Title: Gtdc1 (tRNA-queuosine alpha-mannosyltransferase) in Mus musculus

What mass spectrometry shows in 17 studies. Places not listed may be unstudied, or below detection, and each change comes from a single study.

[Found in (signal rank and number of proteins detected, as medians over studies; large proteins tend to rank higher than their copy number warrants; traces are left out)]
- ovary | #1100 of 7900 (1 study)
- mini-oocytes | #2100 of 6000 (1 study)
- heart | #2500 of 5900 (3 studies, 1100 to 3300)
- primary neurons | #4500 of 9200 (1 study)
- round spermatids | #4000 of 7000 (1 study)
- testis | #4200 of 7200 (2 studies, 4100 to 4300)
- hippocampal neurons | #4500 of 8000 (1 study)
- cortical neurons | #4900 of 7700 (2 studies, 4400 to 5400)

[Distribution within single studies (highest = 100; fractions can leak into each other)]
- olfactory bulb 100, frontal cortex 85, hippocampus 85, striatum 71, down to septum 45

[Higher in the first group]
- TLR9 ligand added vs none, in wild-type B cells stimulated with anti-IgM and anti-CD40, in splenic CD23+ B cells from mice, purified and stimulated in vitro: 2.1× (n=4)
- TLR9 ligand added vs none, in Rock1 knockout B cells stimulated with anti-IgM and anti-CD40, in splenic CD23+ B cells from mice, purified and stimulated in vitro: 2.1× (n=4)
- CD3/CD28 activation for 48 h vs non-stimulated, empty vector, in primary CD4+ T cells from mice transduced with an empty vector: quantified only in Control 48 h (n=4)
- 72 h of epiblast-like cell induction vs untreated, in mouse embryonic stem cells (E14TG2a) differentiated towards epiblast-like cells: quantified only in 72 h (n=4)
- zygotene vs leptotene spermatocytes, in sorted male germ cells from mouse testis: 2.3× (n=3)

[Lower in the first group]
- Slc6a6 (TauT) knockout vs wild type, in Lin-negative leukemia stem cells sorted from spleens of leukemic mice: 2.1× (n=5)

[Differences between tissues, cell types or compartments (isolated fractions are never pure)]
- cerebellum vs frontal cortex, in Mus musculus: 1.8× lower (n=8)